PE O-18:1_16:1

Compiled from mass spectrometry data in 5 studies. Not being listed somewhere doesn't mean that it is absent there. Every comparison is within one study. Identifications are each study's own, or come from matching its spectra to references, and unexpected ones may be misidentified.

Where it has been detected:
MIA PaCa-2 cells (Homo sapiens): 2 studies
skeletal muscle (Danio rerio): 1 study
tongue (Homo sapiens): 1 study
adipocyte spheroids (Homo sapiens): 1 study